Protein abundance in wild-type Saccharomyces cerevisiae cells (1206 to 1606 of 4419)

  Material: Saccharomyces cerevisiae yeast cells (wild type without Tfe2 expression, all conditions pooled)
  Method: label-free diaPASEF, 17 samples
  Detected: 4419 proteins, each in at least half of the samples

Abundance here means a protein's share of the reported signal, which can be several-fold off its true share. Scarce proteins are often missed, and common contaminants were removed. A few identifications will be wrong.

  Multifunctional methyltransferase subunit TRM112 (TRM112) | 100 ppm
  Putative redox protein FMP46, mitochondrial (FMP46) | 100 ppm
  Adenine deaminase (AAH1) | 100 ppm
  Replication factor C subunit 3 (RFC3) | 100 ppm
  Probable family 17 glucosidase SCW10 (SCW10) | 100 ppm
  Serine/threonine-protein phosphatase 2B catalytic subunit A2 (CMP2) | 100 ppm
  Cytosolic neutral trehalase (NTH1) | 99 ppm
  Ubiquinone biosynthesis monooxygenase COQ6, mitochondrial (COQ6) | 99 ppm
  Large ribosomal subunit protein uL6m (MRPL6) | 99 ppm
  U3 small nucleolar RNA-associated protein 4 (UTP4) | 99 ppm
  Protein disulfide-isomerase EUG1 (EUG1) | 99 ppm
  Acireductone dioxygenase (ADI1) | 99 ppm
  Cell division control protein 73 (CDC73) | 99 ppm
  rRNA-processing protein EFG1 (EFG1) | 99 ppm
  GTP-binding protein RHO5 (RHO5) | 99 ppm
  Peptidyl-prolyl cis-trans isomerase D (CPR5) | 99 ppm
  Phosphoglucomutase 1 (PGM1) | 99 ppm
  DnaJ homolog 1, mitochondrial (MDJ1) | 98 ppm
  Methylenetetrahydrofolate reductase 2 (MET13) | 98 ppm
  Signal recognition particle subunit SRP14 (SRP14) | 98 ppm
  Protein HGH1 (HGH1) | 98 ppm
  Uncharacterized protein YHR033W (YHR033W) | 98 ppm
  Ubiquitin domain-containing protein DSK2 (DSK2) | 98 ppm
  Homocysteine S-methyltransferase 2 (SAM4) | 97 ppm
  ER-derived vesicles protein ERV14 (ERV14) | 97 ppm
  Vacuolar protein sorting-associated protein 21 (VPS21) | 97 ppm
  Anion/proton exchange transporter GEF1 (GEF1) | 97 ppm
  Uncharacterized protein YHR127W (YHR127W) | 97 ppm
  S-adenosyl-L-methionine-dependent tRNA 4-demethylwyosine synthase (TYW1) | 97 ppm
  DNA-binding protein REB1 (REB1) | 97 ppm
  SIT4-associating protein SAP155 (SAP155) | 97 ppm
  Translocation protein SEC72 (SEC72) | 96 ppm
  Uncharacterized protein YGR266W (YGR266W) | 96 ppm
  Dihydrofolate reductase (DFR1) | 96 ppm
  Casein kinase II subunit alpha' (CKA2) | 96 ppm
  Methylthioribose-1-phosphate isomerase (MRI1) | 96 ppm
  Translation initiation factor eIF2B subunit beta (GCD7) | 96 ppm
  Mitogen-activated protein kinase HOG1 (HOG1) | 96 ppm
  Large ribosomal subunit protein uL22m (MRPL22) | 95 ppm
  Damage response protein 1 (DAP1) | 95 ppm
  Putative aldehyde dehydrogenase-like protein YHR039C (MSC7) | 95 ppm
  Mitochondrial glycine transporter YMC1 (YMC1) | 95 ppm
  DNA-binding protein RAP1 (RAP1) | 95 ppm
  Uncharacterized hydrolase YOR131C (YOR131C) | 95 ppm
  Ornithine carbamoyltransferase (ARG3) | 95 ppm
  Altered inheritance of mitochondria protein 21 (AIM21) | 95 ppm
  ADP-ribosylation factor guanine nucleotide-exchange factor SEC7 (SEC7) | 95 ppm
  RNA polymerase-associated protein RTF1 (RTF1) | 94 ppm
  RNA cytidine acetyltransferase (KRE33) | 94 ppm
  Pleiotropic ABC efflux transporter of multiple drugs (PDR5) | 94 ppm
  UBX domain-containing protein 4 (UBX4) | 94 ppm
  Sorting assembly machinery 50 kDa subunit (SAM50) | 93 ppm
  Mitochondrial-processing peptidase subunit alpha (MAS2) | 93 ppm
  V-type proton ATPase subunit a, Golgi isoform (STV1) | 93 ppm
  Transaminated amino acid decarboxylase (ARO10) | 93 ppm
  CTP synthase 1 (URA7) | 93 ppm
  Golgi SNAP receptor complex member 1 (GOS1) | 93 ppm
  Protein WHI3 (WHI3) | 92 ppm
  CTP synthase 2 (URA8) | 92 ppm
  Glutamate 5-kinase (PRO1) | 92 ppm
  MEMO1 family protein MHO1 (MHO1) | 92 ppm
  N-terminal acetyltransferase A complex catalytic subunit ARD1 (ARD1) | 92 ppm
  tRNA acetyltransferase TAN1 (TAN1) | 92 ppm
  D-3-phosphoglycerate dehydrogenase 2 (SER33) | 92 ppm
  Cell wall mannoprotein PST1 (PST1) | 92 ppm
  Rhomboid-type serine protease 2 (RBD2) | 92 ppm
  Large ribosomal subunit protein mL57 (MRPL15) | 92 ppm
  Large subunit GTPase 1 (LSG1) | 92 ppm
  Protein CCC1 (CCC1) | 92 ppm
  DNA-directed RNA polymerase I subunit RPA43 (RPA43) | 91 ppm
  Coatomer subunit zeta (RET3) | 91 ppm
  Flap endonuclease 1 (RAD27) | 91 ppm
  Actin cytoskeleton-regulatory complex protein PAN1 (PAN1) | 91 ppm
  Hydroxyacylglutathione hydrolase, cytoplasmic isozyme (GLO2) | 91 ppm
  Suppressor protein SRP40 (SRP40) | 91 ppm
  Protein YGP1 (YGP1) | 91 ppm
  Uncharacterized trans-sulfuration enzyme YHR112C (YHR112C) | 91 ppm
  Ribose-phosphate pyrophosphokinase 2 (PRS2) | 91 ppm
  Putative pyridoxal reductase (YPR127W) | 90 ppm
  Non-structural maintenance of chromosomes element 1 (NSE1) | 90 ppm
  DNA-directed RNA polymerase III subunit RPC2 (RET1) | 90 ppm
  4-hydroxy-4-methyl-2-oxoglutarate aldolase (YER010C) | 90 ppm
  tRNA threonylcarbamoyladenosine dehydratase 2 (TCD2) | 90 ppm
  Alpha-ketoglutarate dehydrogenase subunit 4, mitochondrial (YMR31) | 90 ppm
  Prefoldin subunit 3 (PAC10) | 90 ppm
  Small ribosomal subunit protein mS35 (RSM24) | 90 ppm
  Protein phosphatase PP2A regulatory subunit B (CDC55) | 90 ppm
  Adenylyl-sulfate kinase (MET14) | 90 ppm
  Serine palmitoyltransferase 1 (LCB1) | 90 ppm
  Inactive metallocarboxypeptidase ECM14 (ECM14) | 90 ppm
  Acetylornithine aminotransferase, mitochondrial (ARG8) | 89 ppm
  Peroxisomal 2,4-dienoyl-CoA reductase SPS19 [(3E)-enoyl-CoA-producing] (SPS19) | 89 ppm
  NADP-specific glutamate dehydrogenase 2 (GDH3) | 89 ppm
  Nucleoporin NIC96 (NIC96) | 89 ppm
  Cytochrome c oxidase subunit 6, mitochondrial (COX6) | 88 ppm
  Mannosyl-oligosaccharide glucosidase (CWH41) | 88 ppm
  4-hydroxybenzoate polyprenyltransferase, mitochondrial (COQ2) | 88 ppm
  Pre-rRNA-processing protein IPI3 (IPI3) | 88 ppm
  Phosphopantothenate--cysteine ligase CAB2 (CAB2) | 88 ppm
  Probable pseudouridine-5'-phosphatase YKL033W-A (YKL033W-A) | 88 ppm
  Golgi apparatus membrane protein TVP23 (TVP23) | 88 ppm
  Uncharacterized protein YMR196W (YMR196W) | 88 ppm
  Ribosomal RNA-processing protein 1 (RRP1) | 88 ppm
  Inclusion body clearance protein IML2 (IML2) | 88 ppm
  ATP-dependent bile acid permease (YBT1) | 88 ppm
  Mitochondrial 2-oxodicarboxylate carrier 1 (ODC1) | 88 ppm
  Porphobilinogen deaminase (HEM3) | 88 ppm
  Dolichyl-diphosphooligosaccharide--protein glycosyltransferase subunit STT3 (STT3) | 87 ppm
  Mitochondrial import inner membrane translocase subunit TIM50 (TIM50) | 87 ppm
  ATP-dependent RNA helicase DBP8 (DBP8) | 87 ppm
  Protein NRD1 (NRD1) | 87 ppm
  NET1-associated nuclear protein 1 (NAN1) | 87 ppm
  Endoplasmic reticulum transmembrane protein 3 (YET3) | 87 ppm
  RNA polymerase II transcriptional coactivator SUB1 (SUB1) | 87 ppm
  Histidinol-phosphate aminotransferase (HIS5) | 87 ppm
  Respiratory growth induced protein 1 (RGI1) | 87 ppm
  Protein BCH1 (BCH1) | 87 ppm
  Minichromosome maintenance protein 5 (MCM5) | 87 ppm
  Putative mitochondrial cysteine synthase (MCY1) | 87 ppm
  Regulatory protein ADR1 (ADR1) | 87 ppm
  Pheromone-processing carboxypeptidase KEX1 (KEX1) | 87 ppm
  Histone deacetylase RPD3 (RPD3) | 87 ppm
  Small ribosomal subunit protein mS46 (RSM28) | 87 ppm
  Cytochrome b-c1 complex subunit 6, mitochondrial (QCR6) | 87 ppm
  Superoxide dismutase 1 copper chaperone (CCS1) | 86 ppm
  Ribosome biogenesis protein TSR1 (TSR1) | 86 ppm
  Large ribosomal subunit protein mL54 (MRPL37) | 86 ppm
  Phospholipid-transporting ATPase accessory subunit LEM3 (LEM3) | 86 ppm
  Hexaprenyl pyrophosphate synthase, mitochondrial (COQ1) | 86 ppm
  Calcium channel YVC1 (YVC1) | 86 ppm
  6-phosphogluconate dehydrogenase, decarboxylating 2 (GND2) | 86 ppm
  tRNA (guanine-N(7)-)-methyltransferase (TRM8) | 86 ppm
  Tyrosine--tRNA ligase, mitochondrial (MSY1) | 86 ppm
  Small ribosomal subunit protein uS2m (MRP4) | 86 ppm
  Kynurenine formamidase (BNA7) | 86 ppm
  SAGA complex/transcription factor TFIID complex subunit TAF12 (TAF12) | 86 ppm
  Ribosome biogenesis protein NSA2 (NSA2) | 86 ppm
  Nucleoporin NUP57 (NUP57) | 85 ppm
  U3 small nucleolar RNA-associated protein 5 (UTP5) | 85 ppm
  Actin-related protein 5 (ARP5) | 85 ppm
  ATP-dependent RNA helicase DRS1 (DRS1) | 85 ppm
  Translocation protein SEC62 (SEC62) | 85 ppm
  DNA polymerase epsilon subunit D (DPB4) | 85 ppm
  Delta(24(24(1)))-sterol reductase ERG4 (ERG4) | 85 ppm
  Chorismate mutase (ARO7) | 85 ppm
  Exosome complex exonuclease DIS3 (DIS3) | 84 ppm
  Heterogeneous nuclear rnp K-like protein 2 (HEK2) | 84 ppm
  Mitotic spindle checkpoint component MAD2 (MAD2) | 84 ppm
  Uncharacterized protein YBR053C (YBR053C) | 84 ppm
  Proteasome assembly chaperone 2 (ADD66) | 84 ppm
  Protein HMF1 (HMF1) | 84 ppm
  Chromatin structure-remodeling complex protein RSC8 (RSC8) | 84 ppm
  Inhibitory regulator protein IRA1 (IRA1) | 84 ppm
  Mannosyltransferase KTR6 (KTR6) | 84 ppm
  Ubiquitin carboxyl-terminal hydrolase 1 (UBP1) | 84 ppm
  Protein GIR2 (GIR2) | 84 ppm
  Pre-rRNA-processing protein ESF1 (ESF1) | 84 ppm
  Ribosome biogenesis protein SSF1 (SSF1) | 84 ppm
  Low molecular weight phosphotyrosine protein phosphatase (LTP1) | 84 ppm
  Translation initiation factor eIF2B subunit epsilon (GCD6) | 84 ppm
  Mitochondrial 2-methylisocitrate lyase ICL2 (ICL2) | 83 ppm
  Inorganic phosphate transporter PHO86 (PHO86) | 83 ppm
  ATP-dependent permease MDL2, mitochondrial (MDL2) | 83 ppm
  Secretory component protein SHR3 (SHR3) | 83 ppm
  Vacuolar protein sorting/targeting protein VPS10 (PEP1) | 83 ppm
  Glyoxalase I (GLO1) | 83 ppm
  Small ribosomal subunit protein bS16m (MRPS16) | 83 ppm
  Ankyrin repeat-containing protein YAR1 (YAR1) | 83 ppm
  Probable ATP-dependent kinase TDA10 (TDA10) | 83 ppm
  Periodic tryptophan protein 2 (PWP2) | 83 ppm
  Small ribosomal subunit protein uS4m (NAM9) | 82 ppm
  Large ribosomal subunit protein uL30m (MRPL33) | 82 ppm
  Dynamin-like GTPase MGM1, mitochondrial (MGM1) | 82 ppm
  Actin-related protein 4 (ARP4) | 82 ppm
  5'-deoxynucleotidase YGK1 (YGK1) | 82 ppm
  3'(2'),5'-bisphosphate nucleotidase (MET22) | 82 ppm
  Citrate synthase, peroxisomal (CIT2) | 82 ppm
  Holocytochrome-c1 synthase (CYT2) | 82 ppm
  Mitochondrial import inner membrane translocase subunit TIM23 (TIM23) | 82 ppm
  Glucosamine 6-phosphate N-acetyltransferase (GNA1) | 82 ppm
  Glutathione-independent glyoxalase HSP31 (HSP31) | 82 ppm
  Carbon catabolite-derepressing protein kinase (SNF1) | 82 ppm
  Pre-mRNA-processing ATP-dependent RNA helicase PRP5 (PRP5) | 82 ppm
  Serine/threonine-protein kinase RIO2 (RIO2) | 82 ppm
  Chromatin structure-remodeling complex protein RSC6 (RSC6) | 82 ppm
  Uncharacterized protein YDL144C (YDL144C) | 81 ppm
  3,4-dihydroxy-2-butanone 4-phosphate synthase (RIB3) | 81 ppm
  Small ribosomal subunit protein uS10m (RSM10) | 81 ppm
  LAS seventeen-binding protein 3 (LSB3) | 81 ppm
  RNA polymerase-associated protein CTR9 (CTR9) | 81 ppm
  Signal recognition particle subunit SRP68 (SRP68) | 81 ppm
  Leucine--tRNA ligase, mitochondrial (NAM2) | 81 ppm
  Ribosomal RNA-processing protein 12 (RRP12) | 81 ppm
  Ubiquitin carboxyl-terminal hydrolase 6 (UBP6) | 81 ppm
  ER membrane protein complex subunit 1 (EMC1) | 81 ppm
  U3 small nucleolar RNA-associated protein 9 (UTP9) | 81 ppm
  Large ribosomal subunit protein mL58 (MRPL20) | 81 ppm
  AP-1 complex subunit beta-1 (APL2) | 81 ppm
  NAD-dependent malic enzyme, mitochondrial (MAE1) | 81 ppm
  Transcription initiation factor TFIID subunit 14 (TAF14) | 81 ppm
  Structural maintenance of chromosomes protein 3 (SMC3) | 81 ppm
  Small nuclear ribonucleoprotein Sm D3 (SMD3) | 80 ppm
  Protein transport protein BET1 (BET1) | 80 ppm
  Nucleoporin NUP2 (NUP2) | 80 ppm
  Glycerol-3-phosphate O-acyltransferase 2 (GPT2) | 80 ppm
  S-(hydroxymethyl)glutathione dehydrogenase (SFA1) | 80 ppm
  Ubiquitin fusion degradation protein 1 (UFD1) | 80 ppm
  Cyclin-dependent protein kinase PHO85 (PHO85) | 80 ppm
  Omega-amidase NIT3 (NIT3) | 80 ppm
  3-isopropylmalate dehydrogenase (LEU2) | 80 ppm
  Protein AIM2 (AIM2) | 80 ppm
  Protein AFG1 (AFG1) | 80 ppm
  Replication factor C subunit 4 (RFC4) | 80 ppm
  U3 small nucleolar RNA-associated protein 6 (UTP6) | 80 ppm
  Putative magnesium-dependent phosphatase YER134C (YER134C) | 80 ppm
  Nucleoporin NUP157 (NUP157) | 79 ppm
  60S ribosome subunit biogenesis protein NIP7 (NIP7) | 79 ppm
  ATP-dependent RNA helicase DBP9 (DBP9) | 79 ppm
  Chromatin structure-remodeling complex protein RSC58 (RSC58) | 79 ppm
  Protein phosphatase 2C homolog 4 (PTC4) | 79 ppm
  Hsp70 nucleotide exchange factor FES1 (FES1) | 79 ppm
  Broad-range acid phosphatase DET1 (DET1) | 79 ppm
  Alpha-1,3/1,6-mannosyltransferase ALG2 (ALG2) | 79 ppm
  S-formylglutathione hydrolase (YJL068C) | 79 ppm
  Aspartate--tRNA ligase, mitochondrial (MSD1) | 79 ppm
  Ribosome biogenesis protein BMS1 (BMS1) | 78 ppm
  Signal recognition particle receptor subunit alpha homolog (SRP101) | 78 ppm
  Phospholipid-transporting ATPase DNF2 (DNF2) | 78 ppm
  Ubiquitin carboxyl-terminal hydrolase 14 (UBP14) | 78 ppm
  Protein SMY2 (SMY2) | 78 ppm
  CCR4-associated factor 16 (CAF16) | 78 ppm
  H/ACA ribonucleoprotein complex subunit NOP10 (NOP10) | 78 ppm
  Large ribosomal subunit protein mL43 (MRPL51) | 78 ppm
  High osmolarity signaling protein SHO1 (SHO1) | 78 ppm
  Protein LSM12 (LSM12) | 78 ppm
  Protein SSP120 (SSP120) | 78 ppm
  Actin-like protein ARP9 (ARP9) | 78 ppm
  Ribosomal RNA-processing protein 9 (RRP9) | 77 ppm
  Transcription initiation factor TFIID subunit 11 (TAF11) | 77 ppm
  Pyruvate dehydrogenase complex protein X component, mitochondrial (PDX1) | 77 ppm
  Inosine triphosphate pyrophosphatase (HAM1) | 77 ppm
  Probable di- and tripeptidase DUG2 (DUG2) | 77 ppm
  Exosome complex component CSL4 (CSL4) | 77 ppm
  RNA polymerase-associated protein LEO1 (LEO1) | 77 ppm
  Sphingosine-1-phosphate lyase (DPL1) | 77 ppm
  Guanosine-diphosphatase (GDA1) | 77 ppm
  High-affinity glucose transporter HXT2 (HXT2) | 77 ppm
  Fructose-1,6-bisphosphatase (FBP1) | 77 ppm
  DNA-directed RNA polymerases I, II, and III subunit RPABC5 (RPB10) | 77 ppm
  Regulator of calcineurin 2 (RCN2) | 76 ppm
  Prefoldin subunit 1 (PFD1) | 76 ppm
  Large ribosomal subunit protein bL28m (MRPL24) | 76 ppm
  ATP-dependent clpX-like chaperone, mitochondrial (MCX1) | 76 ppm
  General negative regulator of transcription subunit 3 (NOT3) | 76 ppm
  Aldehyde dehydrogenase [NAD(P)+] 2 (ALD3) | 76 ppm
  Ran-specific GTPase-activating protein 2 (YRB2) | 76 ppm
  Cytoplasmic export protein 1 (CEX1) | 76 ppm
  Leucine carboxyl methyltransferase 1 (PPM1) | 76 ppm
  Phosphatidylinositol N-acetylglucosaminyltransferase subunit GPI15 (GPI15) | 76 ppm
  tRNA (guanine-N(7)-)-methyltransferase non-catalytic subunit TRM82 (TRM82) | 75 ppm
  ER-retained PMA1-suppressing protein 1 (EPS1) | 75 ppm
  Nucleoporin NDC1 (NDC1) | 75 ppm
  Uncharacterized protein YKL018C-A (YKL018C-A) | 75 ppm
  Nucleoporin ASM4 (ASM4) | 75 ppm
  Cell wall assembly regulator SMI1 (SMI1) | 75 ppm
  Mitochondrial inner membrane m-AAA protease component YTA10 (AFG3) | 75 ppm
  Protein FMP52, mitochondrial (FMP52) | 75 ppm
  Probable oxidoreductase AIM17 (AIM17) | 75 ppm
  Elongator complex protein 1 (IKI3) | 75 ppm
  Actin-related protein 2/3 complex subunit 3 (ARC18) | 75 ppm
  Uncharacterized isomerase YHI9 (YHI9) | 75 ppm
  Pumilio homology domain family member 6 (PUF6) | 75 ppm
  Presequence translocated-associated motor subunit PAM17, mitochondrial (PAM17) | 75 ppm
  Serine/threonine-protein kinase HRK1 (HRK1) | 75 ppm
  ADP,ATP carrier protein 1 (AAC1) | 74 ppm
  Cytochrome c oxidase assembly factor 1 (COA1) | 74 ppm
  GTP-binding protein YPT32/YPT11 (YPT32) | 74 ppm
  Translation initiation factor eIF2B subunit delta (GCD2) | 74 ppm
  Something about silencing protein 10 (SAS10) | 74 ppm
  Sporulation-specific chitinase 2 (CTS2) | 74 ppm
  Anthranilate phosphoribosyltransferase (TRP4) | 74 ppm
  Nuclear polyadenylated RNA-binding protein NAB2 (NAB2) | 74 ppm
  CCA tRNA nucleotidyltransferase, mitochondrial (CCA1) | 74 ppm
  Twinfilin-1 (TWF1) | 74 ppm
  SUR7 family protein FMP45 (FMP45) | 74 ppm
  1,3-beta-glucan synthase component GSC2 (GSC2) | 74 ppm
  Vacuolar serine-type carboxypeptidase ATG42 (ATG42) | 74 ppm
  DER1-like family member protein 1 (DFM1) | 74 ppm
  Low-affinity glucose transporter HXT4 (HXT4) | 74 ppm
  Adenylyltransferase and sulfurtransferase UBA4 (UBA4) | 74 ppm
  Alpha-1,2-mannosyltransferase MNN2 (MNN2) | 73 ppm
  Glycylpeptide N-tetradecanoyltransferase (NMT1) | 73 ppm
  Nuclear protein STH1/NPS1 (STH1) | 73 ppm
  RQC trigger complex subunit RQT4 (RQT4) | 73 ppm
  Small nuclear ribonucleoprotein Sm D2 (SMD2) | 73 ppm
  Cytochrome c oxidase subunit 13, mitochondrial (COX13) | 73 ppm
  Putative methyltransferase YMR310C (YMR310C) | 73 ppm
  Membrane-bound O-acyltransferase GUP1 (GUP1) | 73 ppm
  Cytochrome c oxidase subunit 9, mitochondrial (COX9) | 73 ppm
  LETM1 domain-containing protein YLH47, mitochondrial (YLH47) | 73 ppm
  U3 small nucleolar ribonucleoprotein protein IMP4 (IMP4) | 72 ppm
  Proteasome subunit beta type-7 (PRE4) | 72 ppm
  tRNA (cytidine(32)/guanosine(34)-2'-O)-methyltransferase (TRM7) | 72 ppm
  Sphingoid long chain base kinase 5 (LCB5) | 72 ppm
  Mitochondrial import inner membrane translocase subunit TIM54 (TIM54) | 72 ppm
  Large ribosomal subunit protein bL21m (MRPL49) | 72 ppm
  Trehalose synthase complex regulatory subunit TSL1 (TSL1) | 72 ppm
  U3 small nucleolar RNA-associated protein 10 (UTP10) | 72 ppm
  DNA replication licensing factor MCM6 (MCM6) | 72 ppm
  Glutathione S-transferase 1 (GTT1) | 72 ppm
  Xylulose kinase (XKS1) | 72 ppm
  mRNA-capping enzyme subunit alpha (CEG1) | 72 ppm
  Iron transport multicopper oxidase FET5 (FET5) | 72 ppm
  DNA topoisomerase 2 (TOP2) | 71 ppm
  Exosome complex component RRP43 (RRP43) | 71 ppm
  MICOS complex subunit MIC27 (MIC27) | 71 ppm
  Acyl-coenzyme A oxidase (POX1) | 71 ppm
  Protein RER1 (RER1) | 71 ppm
  Protein BZZ1 (BZZ1) | 71 ppm
  rRNA-processing protein FCF2 (FCF2) | 71 ppm
  HSP70 co-chaperone SNL1 (SNL1) | 71 ppm
  Elongator complex protein 2 (ELP2) | 71 ppm
  Replication factor C subunit 5 (RFC5) | 71 ppm
  tRNA(Thr) (cytosine(32)-N(3))-methyltransferase (ABP140) | 71 ppm
  Polyphosphatidylinositol phosphatase INP53 (INP53) | 71 ppm
  MIOREX complex component 10 (MRX10) | 71 ppm
  Guanine nucleotide-binding protein alpha-2 subunit (GPA2) | 71 ppm
  Vacuolar transporter chaperone 3 complex subunit 3 (VTC3) | 71 ppm
  Chromatin structure-remodeling complex subunit RSC7 (NPL6) | 70 ppm
  Pyridoxal 5'-phosphate synthase subunit SNZ1 (SNZ1) | 70 ppm
  Nucleolar protein 4 (NOP4) | 70 ppm
  U3 small nucleolar RNA-associated protein 25 (UTP25) | 70 ppm
  Nucleoporin NUP116/NSP116 (NUP116) | 70 ppm
  GTP cyclohydrolase-2 (RIB1) | 70 ppm
  Cell division control protein 1 (CDC1) | 70 ppm
  Copper chaperone ATX1 (ATX1) | 70 ppm
  Putative Xaa-Pro aminopeptidase FRA1 (FRA1) | 70 ppm
  DNA repair protein RAD51 (RAD51) | 70 ppm
  DNA replication licensing factor MCM4 (MCM4) | 70 ppm
  Vacuolar import and degradation protein 27 (VID27) | 70 ppm
  Inositol phosphosphingolipids phospholipase C (ISC1) | 70 ppm
  mRNA export factor MEX67 (MEX67) | 70 ppm
  Glycogen [starch] synthase isoform 2 (GSY2) | 70 ppm
  Translation factor GUF1, mitochondrial (GUF1) | 70 ppm
  General negative regulator of transcription subunit 1 (CDC39) | 69 ppm
  Protein KRI1 (KRI1) | 69 ppm
  Saccharolysin (PRD1) | 69 ppm
  Uncharacterized protein YLR361C-A (YLR361C-A) | 69 ppm
  SMY2 homolog 2 (SYH1) | 69 ppm
  Nucleoporin NUP120 (NUP120) | 69 ppm
  Actin cytoskeleton-regulatory complex protein END3 (END3) | 69 ppm
  Protein ECM21 (ECM21) | 69 ppm
  CDC25-like phosphatase YCH1 (YCH1) | 69 ppm
  Clathrin coat assembly protein AP180B (YAP1802) | 69 ppm
  20S-pre-rRNA D-site endonuclease NOB1 (NOB1) | 69 ppm
  Kelch repeat-containing protein 1 (KEL1) | 69 ppm
  D-serine dehydratase (DSD1) | 69 ppm
  Putative zinc metalloproteinase YIL108W (YIL108W) | 68 ppm
  MICOS subunit MIC26 (MIC26) | 68 ppm
  Phosphoribosylaminoimidazole-succinocarboxamide synthase (ADE1) | 68 ppm
  Putative glycosyltransferase HOC1 (HOC1) | 68 ppm
  ER membrane protein complex subunit 4 (EMC4) | 68 ppm
  Nucleolar protein NET1 (NET1) | 68 ppm
  rDNA transcriptional regulator POL5 (POL5) | 68 ppm
  Superkiller protein 3 (SKI3) | 68 ppm
  GRASP65 homolog protein 1 (GRH1) | 68 ppm
  Protein SVP26 (SVP26) | 68 ppm
  Putative uncharacterized oxidoreductase YGL039W (YGL039W) | 68 ppm
  U3 small nucleolar RNA-associated protein 14 (UTP14) | 68 ppm
  E3 ubiquitin-protein ligase UBR2 (UBR2) | 68 ppm
  27S pre-rRNA (guanosine(2922)-2'-O)-methyltransferase (SPB1) | 68 ppm
  Protein MLP2 (MLP2) | 68 ppm
  UPF0495 protein YPR010C-A (YPR010C-A) | 68 ppm
  ATP-dependent RNA helicase DOB1 (MTR4) | 67 ppm
  Uncharacterized protein YDR476C (YDR476C) | 67 ppm
  Peroxisomal protein 2 (PXP2) | 67 ppm
  Fatty acid elongase 3 (ELO3) | 67 ppm
  Dolichyl-phosphate-mannose--protein mannosyltransferase 6 (PMT6) | 67 ppm
  Protein YIP4 (YIP4) | 67 ppm
  Carnitine O-acetyltransferase, mitochondrial (CAT2) | 67 ppm
  RNA-binding protein MRN1 (MRN1) | 67 ppm
  Multisubstrate pseudouridine synthase 7 (PUS7) | 67 ppm
  ATP-dependent RNA helicase DBP10 (DBP10) | 67 ppm
  Large ribosomal subunit protein bL31m (MRPL36) | 67 ppm
  Uncharacterized protein YML079W (YML079W) | 67 ppm
  Ribosome biogenesis protein MAK21 (MAK21) | 67 ppm
  GPI transamidase component GAB1 (GAB1) | 67 ppm
  Ribosome biogenesis protein YTM1 (YTM1) | 67 ppm
  Thioredoxin-3, mitochondrial (TRX3) | 66 ppm
  Protein SEY1 (SEY1) | 66 ppm
  Mitochondrial translation optimization protein 1 (MTO1) | 66 ppm
  Intermembrane lipid transfer protein VPS13 (VPS13) | 66 ppm
  Cytosolic Fe-S cluster assembly factor NAR1 (NAR1) | 66 ppm
  Carnitine O-acetyltransferase YAT2 (YAT2) | 66 ppm
  Mitochondrial oxaloacetate transport protein (OAC1) | 66 ppm
  Ubiquitin-conjugating enzyme E2 7 (UBC7) | 66 ppm
  Protein WHI4 (WHI4) | 66 ppm
  AMP deaminase (AMD1) | 66 ppm
  tRNA (adenine(58)-N(1))-methyltransferase non-catalytic subunit TRM6 (GCD10) | 66 ppm
  Large ribosomal subunit protein uL10m (MRPL11) | 66 ppm
  Nuclear control of ATPase protein 2 (NCA2) | 66 ppm